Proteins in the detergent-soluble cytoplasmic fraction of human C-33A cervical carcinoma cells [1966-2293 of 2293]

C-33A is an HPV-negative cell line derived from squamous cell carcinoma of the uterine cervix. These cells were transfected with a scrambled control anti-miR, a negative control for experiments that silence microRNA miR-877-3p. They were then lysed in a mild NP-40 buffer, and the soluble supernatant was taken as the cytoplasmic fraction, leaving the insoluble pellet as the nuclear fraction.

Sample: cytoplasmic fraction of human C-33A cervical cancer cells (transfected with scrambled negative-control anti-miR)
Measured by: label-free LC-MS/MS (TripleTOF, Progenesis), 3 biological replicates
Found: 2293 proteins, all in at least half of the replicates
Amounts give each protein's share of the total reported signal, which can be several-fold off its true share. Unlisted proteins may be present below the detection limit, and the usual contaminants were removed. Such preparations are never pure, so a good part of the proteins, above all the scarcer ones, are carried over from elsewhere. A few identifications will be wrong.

Gene	Accession	Abundance (ppm)	Detected in
FAHD1	Q6P587	10	3/3
PDLIM5	Q96HC4	10	3/3
ANAPC1	Q9H1A4	10	3/3
INTS1	Q8N201	10	3/3
DDRGK1	Q96HY6	10	3/3
GEMIN4	P57678	10	3/3
HM13	Q8TCT9	10	3/3
MPHOSPH6	Q99547	10	3/3
GLB1	P16278	10	3/3
USP15	Q9Y4E8	10	3/3
DNAH10	Q8IVF4	10	3/3
TMA16	Q96EY4	10	3/3
SH3GLB1	Q9Y371	10	3/3
KIF23	Q02241	10	3/3
EDC3	Q96F86	10	3/3
ERCC1	P07992	9.9	3/3
TRMT1L	Q7Z2T5	9.9	3/3
FOXK1	P85037	9.8	3/3
COASY	Q13057	9.7	3/3
ABCA13	Q86UQ4	9.7	3/3
LARS2	Q15031	9.7	3/3
VKORC1L1	Q8N0U8	9.7	3/3
SLC7A5	Q01650	9.6	3/3
GIT1	Q9Y2X7	9.6	3/3
TSG101	Q99816	9.6	3/3
EXD2	Q9NVH0	9.5	3/3
MRPL46	Q9H2W6	9.4	3/3
FMR1	Q06787	9.3	3/3
B2M	P61769	9.2	3/3
NELFA	Q9H3P2	9.2	3/3
NRBP1	Q9UHY1	9.2	3/3
MAP2K2	P36507	9.2	3/3
ECE1	P42892	9.2	3/3
MSH2	P43246	9.2	3/3
CIP2A	Q8TCG1	9.2	3/3
CYRIB	Q9NUQ9	9.2	3/3
DNAH3	Q8TD57	9.1	3/3
RCOR1	Q9UKL0	9.1	3/3
C8orf82	Q6P1X6	9.1	3/3
CCDC47	Q96A33	9.1	3/3
PUM1/PUM2	Q14671	9	3/3
HPF1	A8MVJ9	9	3/3
DCXR	Q7Z4W1	8.9	3/3
EIF2B4	Q9UI10	8.9	3/3
SEPTIN10/SEPTIN3	Q9P0V9	8.9	3/3
CSNK1A1/CSNK1A1L	P48729	8.8	3/3
KIF3A/TMTC3	Q9Y496	8.8	3/3
RILPL1	Q5EBL4	8.8	3/3
NFATC2IP	Q8NCF5	8.8	3/3
GAK	O14976	8.8	3/3
SMARCC2	Q8TAQ2	8.8	3/3
FBXO6	Q9NRD1	8.7	3/3
DHX57	Q6P158	8.7	3/3
DIDO1	Q9BTC0	8.6	3/3
OCRL	Q01968	8.6	3/3
SRPRB	Q9Y5M8	8.6	3/3
MUC16	Q8WXI7	8.5	3/3
PPIE	Q9UNP9	8.5	3/3
RAB35	Q15286	8.5	3/3
COQ9	O75208	8.5	3/3
ABCF3	Q9NUQ8	8.5	3/3
TACC3/NUP153	Q9Y6A5	8.4	3/3
ATG7	O95352	8.4	3/3
IST1/NSD1	P53990	8.4	3/3
BAZ1A	Q9NRL2	8.3	3/3
RPRD1A	Q96P16	8.3	3/3
KIF4A	O95239	8.3	3/3
RNF213/DNAAF11	Q63HN8	8.3	3/3
RAB5B	P61020	8.2	3/3
PATJ	Q8NI35	8.2	3/3
CALM1/CALM2/CALM3	P0DP23	8.2	3/3
YARS2	Q9Y2Z4	8.2	3/3
MYH14	Q7Z406	8.1	3/3
TXN2	Q99757	8.1	3/3
NUP37/DOCK1/KAT2A	Q8NFH4	8.1	3/3
HMGB3	O15347	8	3/3
REEP6	Q96HR9	8	3/3
HCCS	P53701	8	3/3
RETSAT	Q6NUM9	8	3/3
FNDC1	Q4ZHG4	8	3/3
IDH3G	P51553	8	3/3
HINT2	Q9BX68	7.9	3/3
RRP12	Q5JTH9	7.9	3/3
PTPN2	P17706	7.9	3/3
CNOT11	Q9UKZ1	7.9	3/3
DBR1	Q9UK59	7.8	3/3
UBQLN4	Q9NRR5	7.8	3/3
MTMR6	Q9Y217	7.7	3/3
PDS5B	Q9NTI5	7.7	3/3
PDXDC1	Q6P996	7.7	3/3
MICU2	Q8IYU8	7.7	3/3
PLOD3	O60568	7.6	3/3
MIPEP	Q99797	7.6	3/3
PURB/PURA	Q96QR8	7.6	3/3
MTDH	Q86UE4	7.6	3/3
VPS33A	Q96AX1	7.6	3/3
UBXN1	Q04323	7.5	3/3
SIPA1L2	Q9P2F8	7.5	3/3
SEC24A	O95486	7.5	3/3
MGMT	P16455	7.5	3/3
HOOK3	Q86VS8	7.5	3/3
BAG4	O95429	7.5	3/3
HDAC6	Q9UBN7	7.4	3/3
UQCR10	Q9UDW1	7.4	3/3
WASL	O00401	7.4	3/3
TBC1D5	Q92609	7.4	3/3
ARHGAP8/SPATA31A1/SPATA31A5/…	P85298	7.3	3/3
KYAT3	Q6YP21	7.3	3/3
BOP1	Q14137	7.3	3/3
DPCD	Q9BVM2	7.3	3/3
ECD	O95905	7.3	3/3
GNA11/GNA14/GNAQ	P29992	7.2	3/3
ORC3	Q9UBD5	7.2	3/3
KIFAP3	Q92845	7.1	3/3
WRNIP1	Q96S55	7.1	3/3
HFM1	A2PYH4	7	3/3
UBE3C	Q15386	7	3/3
KCMF1	Q9P0J7	7	3/3
GMPPB	Q9Y5P6	6.9	3/3
SMAP2	Q8WU79	6.9	3/3
TBC1D15	Q8TC07	6.9	3/3
ASPH	Q12797	6.9	3/3
HIKESHI	Q53FT3	6.8	3/3
EXOC1	Q9NV70	6.8	3/3
SLC2A3/SLC2A14	P11169	6.8	3/3
NT5C3A	Q9H0P0	6.8	3/3
NUP85	Q9BW27	6.8	3/3
DPH7	Q9BTV6	6.8	3/3
RAB8B	Q92930	6.7	3/3
PAPOLA	P51003	6.7	3/3
SLC25A12	O75746	6.7	3/3
PCK2	Q16822	6.6	3/3
PRPF31	Q8WWY3	6.6	3/3
COPS7B	Q9H9Q2	6.6	3/3
APBB2	Q92870	6.6	3/3
ARFGAP3	Q9NP61	6.5	3/3
CPSF3	Q9UKF6	6.5	3/3
AGFG1	P52594	6.4	3/3
SLC26A3	P40879	6.4	3/3
RALY/RALYL	Q9UKM9	6.4	3/3
NUDCD2	Q8WVJ2	6.3	3/3
LRSAM1	Q6UWE0	6.3	3/3
TUBGCP3	Q96CW5	6.3	3/3
ERCC5	P28715	6.3	3/3
PPFIA1	Q13136	6.2	3/3
CPSF1	Q10570	6.2	3/3
PPP1CA	P62136	6.2	3/3
PRPF38B	Q5VTL8	6.2	3/3
TEX264	Q9Y6I9	6.1	3/3
PDXP/TMEM70	Q96GD0	6.1	3/3
NOP2	P46087	6.1	3/3
NUP160/MTMR14	Q12769	6	3/3
MARCKSL1	P49006	6	3/3
AGPAT5	Q9NUQ2	6	3/3
WASHC5	Q12768	6	3/3
PPP1R10	Q96QC0	5.9	3/3
CXorf38	Q8TB03	5.9	3/3
MAPK8/MAPK10	P45983	5.9	3/3
HS2ST1	Q7LGA3	5.9	3/3
CASP6	P55212	5.9	3/3
NEDD4	P46934	5.9	3/3
GMPPA	Q96IJ6	5.9	3/3
UBL5	Q9BZL1	5.9	3/3
PDHX	O00330	5.8	3/3
SAP18	O00422	5.8	3/3
HERC4	Q5GLZ8	5.8	3/3
AP1S1/AP1S2	P61966	5.8	3/3
KPNA1	P52294	5.7	3/3
DIAPH1	O60610	5.7	3/3
TFPI2	P48307	5.7	3/3
CEP170	Q5SW79	5.7	3/3
VPS13C	Q709C8	5.7	3/3
NDUFS2	O75306	5.6	3/3
ABI1	Q8IZP0	5.6	3/3
ARFGEF1	Q9Y6D6	5.6	3/3
LRRC41	Q15345	5.6	3/3
SEC11A	P67812	5.5	3/3
ZW10	O43264	5.5	3/3
SUPT6H	Q7KZ85	5.5	3/3
PRIM1	P49642	5.5	3/3
DERA	Q9Y315	5.4	2/3
RPRD2	Q5VT52	5.4	3/3
SRPK2	P78362	5.3	3/3
NUDT10/NUDT11/NUDT4	Q8NFP7	5.2	3/3
MOV10	Q9HCE1	5.2	3/3
USP13	Q92995	5.2	3/3
INTS14	Q96SY0	5.2	3/3
PLOD1	Q02809	5.2	3/3
ABCD3	P28288	5.2	3/3
AFDN	P55196	5.2	3/3
YAP1	P46937	5.1	3/3
TMF1	P82094	5.1	3/3
TELO2	Q9Y4R8	5.1	3/3
MRPL2	Q5T653	5.1	3/3
GALNS	P34059	5	3/3
NEDD1	Q8NHV4	4.9	3/3
EYA3	Q99504	4.9	3/3
HLTF	Q14527	4.9	3/3
NEK7/NEK6	Q8TDX7	4.9	3/3
MMUT	P22033	4.9	3/3
PAK4	O96013	4.8	3/3
DOCK4	Q8N1I0	4.8	3/3
GBA1	P04062	4.8	3/3
NDUFA5	Q16718	4.8	3/3
SH3GLB2/CRYBG3	Q9NR46	4.8	3/3
FADD	Q13158	4.8	3/3
SEPTIN6	Q14141	4.8	3/3
SPC24	Q8NBT2	4.7	3/3
AK3	Q9UIJ7	4.7	3/3
STT3B	Q8TCJ2	4.6	3/3
CDK13	Q14004	4.5	3/3
GMPR2	Q9P2T1	4.5	3/3
ANKRD17	O75179	4.5	3/3
FBXO7	Q9Y3I1	4.5	3/3
SACM1L	Q9NTJ5	4.5	3/3
RDH11	Q8TC12	4.4	3/3
SEH1L	Q96EE3	4.4	3/3
RIOX2	Q8IUF8	4.3	3/3
DBNL	Q9UJU6	4.3	3/3
ADGRA3	Q8IWK6	4.3	3/3
XRCC1	P18887	4.2	3/3
PRSS12	P56730	4.2	3/3
BANF1	O75531	4	3/3
ACTR1B	P42025	4	3/3
BTBD7	Q9P203	4	3/3
DHX16	O60231	4	3/3
TPP2	P29144	3.9	3/3
NFKB2	Q00653	3.9	3/3
ADK	P55263	3.9	3/3
QSOX2	Q6ZRP7	3.9	3/3
ATP6V1H	Q9UI12	3.9	3/3
GLA	P06280	3.8	3/3
UCKL1	Q9NWZ5	3.8	3/3
TRNT1	Q96Q11	3.8	3/3
SIN3A	Q96ST3	3.8	3/3
BCKDHB	P21953	3.7	3/3
CASP7	P55210	3.7	3/3
LARP7	Q4G0J3	3.6	3/3
THOC6	Q86W42	3.6	3/3
HABP4	Q5JVS0	3.5	3/3
CEP112	Q8N8E3	3.5	3/3
GGA2	Q9UJY4	3.5	3/3
ACSL1	P33121	3.4	3/3
ZC3H4	Q9UPT8	3.4	3/3
H3C15	Q71DI3	3.4	3/3
ZCCHC8	Q6NZY4	3.3	3/3
CARD14	Q9BXL6	3.3	3/3
LRRC1	Q9BTT6	3.2	3/3
NIPSNAP3A	Q9UFN0	3.2	3/3
RAP1GDS1	P52306	3.2	3/3
NIP7	Q9Y221	3.2	3/3
SDF2L1	Q9HCN8	3.2	2/3
DCAKD	Q8WVC6	3.2	3/3
NDUFC2	O95298	3.2	3/3
FBLN1	P23142	3.2	3/3
KMT5B	Q4FZB7	3.1	3/3
VAPA	Q9P0L0	3.1	3/3
NCSTN	Q92542	3.1	3/3
CHMP2A	O43633	3	3/3
ARHGEF2	Q92974	3	3/3
RSL1D1	O76021	3	3/3
DPP9	Q86TI2	3	3/3
TOE1	Q96GM8	3	3/3
SUZ12	Q15022	2.9	3/3
ORC4	O43929	2.9	3/3
ITCH/WWP2/WWP1	Q96J02	2.9	3/3
APP	P05067	2.9	3/3
TUBGCP4	Q9UGJ1	2.9	3/3
UBR5	O95071	2.8	3/3
NTMT1	Q9BV86	2.8	3/3
SRSF4	Q08170	2.8	3/3
GABARAP	O95166	2.8	3/3
DRAP1	Q14919	2.8	3/3
NAT10/COG8	Q9H0A0	2.7	3/3
CSTF2	P33240	2.7	3/3
BCS1L	Q9Y276	2.7	3/3
HGF	P14210	2.7	3/3
PPP4C	P60510	2.7	3/3
OSBPL11	Q9BXB4	2.7	3/3
GALNT2	Q10471	2.7	3/3
SMAD3/SMAD2/SMAD9	P84022	2.6	3/3
TEX10	Q9NXF1	2.6	3/3
SLC29A1	Q99808	2.6	3/3
HARS2	P49590	2.6	3/3
BID	P55957	2.5	2/3
POLE	Q07864	2.5	3/3
CDK5RAP3	Q96JB5	2.5	3/3
CHUK	O15111	2.4	3/3
KIF2C	Q99661	2.4	3/3
MED23	Q9ULK4	2.4	3/3
PKN1	Q16512	2.3	3/3
XPO4	Q9C0E2	2.3	3/3
RELCH	Q9P260	2.3	3/3
NUDCD3	Q8IVD9	2.2	3/3
REPS1	Q96D71	2.2	3/3
PLK1	P53350	1.9	3/3
PPM1B/PPM1A	O75688	1.9	3/3
GTF2F2	P13984	1.9	3/3
DHX36	Q9H2U1	1.8	3/3
PI4K2A	Q9BTU6	1.8	3/3
UPF3B	Q9BZI7	1.8	3/3
ADNP/DIS3	Q9H2P0	1.8	3/3
UBE2Z	Q9H832	1.8	3/3
RNF40	O75150	1.8	3/3
COL6A1	P12109	1.7	3/3
EIF1/EIF1B	P41567	1.7	3/3
ARHGEF1	Q92888	1.7	3/3
FLOT2	Q14254	1.7	3/3
METTL16	Q86W50	1.7	3/3
EXOSC10	Q01780	1.6	2/3
IK	Q13123	1.5	3/3
FSHR	P23945	1.4	3/3
CPT2	P23786	1.4	3/3
KDELR2	P33947	1.4	3/3
CBX5	P45973	1.4	3/3
NCAPD3	P42695	1.3	3/3
PQBP1	O60828	1.3	3/3
NOLC1	Q14978	1.2	3/3
METTL2B/METTL2A	Q6P1Q9	1.2	3/3
SRSF5	Q13243	1.1	3/3
TMEM33	P57088	1.1	3/3
MAPK13	O15264	1.1	3/3
POLR3C	Q9BUI4	1	3/3
TLK2	Q86UE8	0.93	3/3
SUPV3L1	Q8IYB8	0.92	3/3
SLC2A1	P11166	0.89	3/3
TCOF1	Q13428	0.83	3/3
CC2D1A	Q6P1N0	0.63	3/3